# CHLRE_11g467700v5 – Uroporphyrinogen decarboxylase in Chlamydomonas reinhardtii

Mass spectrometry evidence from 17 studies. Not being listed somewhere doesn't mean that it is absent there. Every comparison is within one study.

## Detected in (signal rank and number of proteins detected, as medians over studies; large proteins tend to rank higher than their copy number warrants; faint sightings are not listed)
cultured cells	rank 630 of 2700 (15 studies, middle half 360 to 770)

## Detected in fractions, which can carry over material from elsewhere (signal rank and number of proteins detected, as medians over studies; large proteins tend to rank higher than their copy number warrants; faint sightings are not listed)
cilia	rank 23 of 1100 (1 study)

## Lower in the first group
Chlamydomonas reinhardtii CC-4349 cells grown photoautotrophically | very low CO2 (24 h) vs high CO2, in wild type | 4.2x (n=6)
Chlamydomonas reinhardtii CC-4349 cells grown photoautotrophically | very low CO2 (24 h) vs high CO2, in CP12 deletion mutant | 2.6x (n=6)

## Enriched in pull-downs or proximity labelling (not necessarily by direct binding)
anti-HA pull-downs of plastid ribosomes (uL5c-HA) from Chlamydomonas reinhardtii CC-1690 cells vs anti-HA pull-downs from Chlamydomonas reinhardtii CC-1690 cells without HA-tagged protein | uL5c-HA pull-down vs untagged control, both at 25 °C | 17x (n=3)
anti-HA pull-downs of plastid ribosomes (uL5c-HA) from Chlamydomonas reinhardtii CC-1690 cells vs anti-HA pull-downs from Chlamydomonas reinhardtii CC-1690 cells without HA-tagged protein | uL5c-HA pull-down vs untagged control, both after 15 min at 40 °C | 11x (n=3)
anti-HA pull-downs of plastid ribosomes (uL5c-HA) from Chlamydomonas reinhardtii CC-1690 cells vs anti-HA pull-downs from Chlamydomonas reinhardtii CC-1690 cells without HA-tagged protein | uL5c-HA pull-down vs untagged control, both after 180 min at 40 °C | 17x (n=3)